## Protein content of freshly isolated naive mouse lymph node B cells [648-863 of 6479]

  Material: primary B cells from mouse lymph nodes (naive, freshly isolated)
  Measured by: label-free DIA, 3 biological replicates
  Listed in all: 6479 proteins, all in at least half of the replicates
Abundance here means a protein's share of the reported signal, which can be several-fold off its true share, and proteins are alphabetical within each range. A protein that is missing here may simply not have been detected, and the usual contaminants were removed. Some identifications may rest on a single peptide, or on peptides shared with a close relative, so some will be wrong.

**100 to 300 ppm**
gene_name	protein
Abce1	ATP-binding cassette sub-family E member 1
Acad9	Complex I assembly factor ACAD9, mitochondrial
Acap1	Arf-GAP with coiled-coil, ANK repeat and PH domain-containing protein 1
Acot2	Acyl-coenzyme A thioesterase 2, mitochondrial
Acot9	Acyl-coenzyme A thioesterase 9, mitochondrial
Adsl	Adenylosuccinate lyase
Ahnak	E9AHNAK nucleoprotein (desmoyokin)
Ahsa1	Activator of 90 kDa heat shock protein ATPase homolog 1
Ankrd44	Serine/threonine-protein phosphatase 6 regulatory ankyrin repeat subunit B
Ap1g1	AP-1 complex subunit gamma-1
Ap1m1	AP-1 complex subunit mu-1
Ap2a1	AP-2 complex subunit alpha-1
Ap2b1	AP-2 complex subunit beta
Arap1	Arf-GAP with Rho-GAP domain, ANK repeat and PH domain-containing protein 1
Arcn1	Coatomer subunit delta
Arhgap4	Q80Rho GTPase activating protein 4
Arid1a	AT-rich interactive domain-containing protein 1A
Atp6v1a	V-type proton ATPase catalytic subunit A
Atp6v1b2	V-type proton ATPase subunit B, brain isoform
Bin2	Bridging integrator 2
Bzw1	eIF5-mimic protein 2
Cad	Multifunctional protein CAD
Camk2d	Calcium/calmodulin-dependent protein kinase type II subunit delta
Cat	Catalase
Cbx1	Chromobox protein homolog 1
Ccar1	Cell division cycle and apoptosis regulator protein 1
Cd79b	B-cell antigen receptor complex-associated protein beta chain
Clta	Clathrin light chain A
Cmtr1	Cap-specific mRNA (nucleoside-2'-O-)-methyltransferase 1
Cnbp	CCHC-type zinc finger nucleic acid binding protein
Cnot1	CCR4-NOT transcription complex subunit 1
Cpsf2	Cleavage and polyadenylation specificity factor subunit 2
Crlf3	Cytokine receptor-like factor 3
Ctss	Cathepsin S
Cyb5r3	NADH-cytochrome b5 reductase 3
Cyc1	Cytochrome c1, heme protein, mitochondrial
Dctn2	Dynactin subunit 2
Ddt	D-dopachrome decarboxylase
Dffa	DNA fragmentation factor subunit alpha
Diaph1	Protein diaphanous homolog 1
Dlat	Dihydrolipoyllysine-residue acetyltransferase component of pyruvate dehydrogenase complex, mitochondrial
Dnaja2	DnaJ homolog subfamily A member 2
Dnajc8	DnaJ homolog subfamily C member 8
Dnpep	Aspartyl aminopeptidase
Dock10	Dedicator of cytokinesis protein 10
Dock11	Dedicator of cytokinesis protein 11
Dsp	Desmoplakin
Dync1li1	Cytoplasmic dynein 1 light intermediate chain 1
Eef1b	Elongation factor 1-beta
Efr3a	Protein EFR3 homolog A
Ehd1	EH domain-containing protein 1
Eif3e	Eukaryotic translation initiation factor 3 subunit E
Eif3l	Eukaryotic translation initiation factor 3 subunit L
Eif4g1	Eukaryotic translation initiation factor 4 gamma 1
Erh	Enhancer of rudimentary homolog
Fcrla	Fc receptor-like A
Fen1	Flap endonuclease 1
Fth1	Ferritin heavy chain
G6pdx	Glucose-6-phosphate 1-dehydrogenase X
Gar1	H/ACA ribonucleoprotein complex subunit 1
Gart	Trifunctional purine biosynthetic protein adenosine-3
Gcn1	Stalled ribosome sensor GCN1
Gdi1	Rab GDP dissociation inhibitor alpha
Gimap8	GTPase IMAP family member 8
Gimap9	GTPase IMAP family member 9
Gmfb	Glia maturation factor beta
Grk2	Beta-adrenergic receptor kinase 1
Hars1	Histidine--tRNA ligase, cytoplasmic
Hba	Hemoglobin subunit alpha
Hbb-b1	Hemoglobin subunit beta-1
Helz2	3'-5' exoribonuclease HELZ2
Hip1r	Huntingtin-interacting protein 1-related protein
Hmga1	High mobility group protein HMG-I/HMG-Y
Hnrnph2	Heterogeneous nuclear ribonucleoprotein H2
Hprt1	Hypoxanthine-guanine phosphoribosyltransferase
Hsd17b10	3-hydroxyacyl-CoA dehydrogenase type-2
Hvcn1	Voltage-gated hydrogen channel 1
Idh1	Isocitrate dehydrogenase [NADP] cytoplasmic
Idh2	Isocitrate dehydrogenase [NADP], mitochondrial
Idh3b	Q91Isocitrate dehydrogenase
Ifi204	Interferon-activable protein 204
Ipo5	Importin-5
Ivd	Isovaleryl-CoA dehydrogenase, mitochondrial
Kars1	Lysine--tRNA ligase
Khdrbs1	KH domain-containing, RNA-binding, signal transduction-associated protein 1
Kif5b	Kinesin-1 heavy chain
Letm1	Mitochondrial proton/calcium exchanger protein
Limd2	LIM domain-containing protein 2
Lrrc47	Leucine-rich repeat-containing protein 47
Lrrc59	Leucine-rich repeat-containing protein 59
Lsm4	U6 snRNA-associated Sm-like protein LSm4
Lyn	Tyrosine-protein kinase Lyn
Lypla2	Acyl-protein thioesterase 2
Magoh	Protein mago nashi homolog
Map2k1	Dual specificity mitogen-activated protein kinase kinase 1
Map4	Microtubule-associated protein 4
Map4k1	Mitogen-activated protein kinase kinase kinase kinase 1
Mars1	Methionine--tRNA ligase, cytoplasmic
Me2	NAD-dependent malic enzyme, mitochondrial
Mical1	[F-actin]-monooxygenase MICAL1
Mtap	S-methyl-5'-thioadenosine phosphorylase
Mtch2	Mitochondrial carrier homolog 2
Mtrex	Exosome RNA helicase MTR4
Myh4	Myosin-4
Myo18a	Unconventional myosin-XVIIIa
Naca	Nascent polypeptide-associated complex subunit alpha, muscle-specific form
Nasp	Nuclear autoantigenic sperm protein
Ncf1	Neutrophil cytosol factor 1
Nherf1	Na(+)/H(+) exchange regulatory cofactor NHE-RF1
Nsun2	RNA cytosine C(5)-methyltransferase NSUN2
Nt5c	5'(3')-deoxyribonucleotidase, cytosolic type
Nudt21	Cleavage and polyadenylation specificity factor subunit 5
Nup205	B9Nucleoporin 205
Nup85	Nuclear pore complex protein Nup85
Nup93	Nuclear pore complex protein Nup93
Nxf1	Nuclear RNA export factor 1
Oat	Ornithine aminotransferase, mitochondrial
Ostf1	Osteoclast-stimulating factor 1
Pafah1b1	Platelet-activating factor acetylhydrolase IB subunit beta
Pck2	Phosphoenolpyruvate carboxykinase [GTP], mitochondrial
Pcna	Proliferating cell nuclear antigen
Pdcd10	Programmed cell death protein 10
Pdcd4	Programmed cell death protein 4
Pdhb	Pyruvate dehydrogenase E1 component subunit beta, mitochondrial
Pfkl	ATP-dependent 6-phosphofructokinase, liver type
Pi4ka	Phosphatidylinositol 4-kinase alpha
Pik3ap1	Phosphoinositide 3-kinase adapter protein 1
Plaa	Phospholipase A-2-activating protein
Plek	Pleckstrin
Pnkp	Bifunctional polynucleotide phosphatase/kinase
Pold1	DNA polymerase delta catalytic subunit
Ppp1ca	Serine/threonine-protein phosphatase PP1-alpha catalytic subunit
Ppp1r7	Protein phosphatase 1 regulatory subunit 7
Prdx4	Peroxiredoxin-4
Prep	Prolyl endopeptidase
Prkcd	Protein kinase C delta type
Prmt1	Protein arginine N-methyltransferase 1
Prpf31	U4/U6 small nuclear ribonucleoprotein Prp31
Prpsap2	Phosphoribosyl pyrophosphate synthase-associated protein 2
Psmb3	Proteasome subunit beta type-3
Psmc1	26S proteasome regulatory subunit 4
Psmc3	26S proteasome regulatory subunit 6A
Psmc4	26S proteasome regulatory subunit 6B
Psmc5	26S proteasome regulatory subunit 8
Psmc6	26S proteasome regulatory subunit 10B
Psmd12	26S proteasome non-ATPase regulatory subunit 12
Psmd13	26S proteasome non-ATPase regulatory subunit 13
Psmd5	26S proteasome non-ATPase regulatory subunit 5
Psmd6	26S proteasome non-ATPase regulatory subunit 6
Ptpa	Serine/threonine-protein phosphatase 2A activator
Ptpn1	Tyrosine-protein phosphatase non-receptor type 1
Puf60	Poly(U)-binding-splicing factor PUF60
Pygb	Glycogen phosphorylase, brain form
Qars1	Glutamine--tRNA ligase
Rab1a	Ras-related protein Rab-1A
Rab1b	Ras-related protein Rab-1B
Rab21	Ras-related protein Rab-21
Rab5a	Ras-related protein Rab-5A
Rad21	Double-strand-break repair protein rad21 homolog
Ranbp1	Ran-specific GTPase-activating protein
Rasa3	Ras GTPase-activating protein 3
Rbm25	RNA-binding protein 25
Rbm3	RNA-binding protein 3
Rel	Proto-oncogene c-Rel
Rpa1	Replication protein A 70 kDa DNA-binding subunit
Rpia	Ribose-5-phosphate isomerase
Rpl13a	Large ribosomal subunit protein uL13
Rpl15	Large ribosomal subunit protein eL15
Rpl19	Large ribosomal subunit protein eL19
Rpl21	Large ribosomal subunit protein eL21
Rpl34	Large ribosomal subunit protein eL34
Rpl35	Large ribosomal subunit protein uL29
Rpl36	Large ribosomal subunit protein eL36
Rps15	Small ribosomal subunit protein uS19
Rps24	Small ribosomal subunit protein eS24
Sec24c	G3Sec24 related gene family, member C (S. cerevisiae)
Septin11	Septin-11
Sfxn3	Sideroflexin-3
Sipa1	Signal-induced proliferation-associated protein 1
Slc25a4	ADP/ATP translocase 1
Smap2	Stromal membrane-associated protein 2
Smarcc1	SWI/SNF complex subunit SMARCC1
Smarcc2	SWI/SNF complex subunit SMARCC2
Smu1	WD40 repeat-containing protein SMU1
Snw1	SNW domain-containing protein 1
Son	Protein SON
Sorl1	Sortilin-related receptor
Spcs2	Signal peptidase complex subunit 2
Srsf5	Serine/arginine-rich splicing factor 5
Stat3	Signal transducer and activator of transcription 3
Sucla2	Succinate--CoA ligase [ADP-forming] subunit beta, mitochondrial
Suclg1	Succinate--CoA ligase [ADP/GDP-forming] subunit alpha, mitochondrial
Suclg2	Succinate--CoA ligase [GDP-forming] subunit beta, mitochondrial
Supt6h	Transcription elongation factor SPT6
Sympk	Symplekin
Tars1	Threonine--tRNA ligase 1, cytoplasmic
Tfam	Transcription factor A, mitochondrial
Thop1	Thimet oligopeptidase
Thumpd1	THUMP domain-containing protein 1
Tma7	Translation machinery-associated protein 7
Tomm34	Mitochondrial import receptor subunit TOM34
Tor1aip1	Torsin-1A-interacting protein 1
Tpp2	Tripeptidyl-peptidase 2
Tsn	Translin
Txn	Thioredoxin
U2af1	Splicing factor U2AF 35 kDa subunit
Uba6	Ubiquitin-like modifier-activating enzyme 6
Ube2d3	Ubiquitin-conjugating enzyme E2 D3
Ube2l3	Ubiquitin-conjugating enzyme E2 L3
Uchl3	Ubiquitin carboxyl-terminal hydrolase isozyme L3
Upf1	Regulator of nonsense transcripts 1
Usp14	Ubiquitin carboxyl-terminal hydrolase 14
Usp39	Ubiquitin carboxyl-terminal hydrolase 39
Usp9x	Ubiquitin carboxyl-terminal hydrolase 9X
Vapa	Vesicle-associated membrane protein-associated protein A
Was	Actin nucleation-promoting factor WAS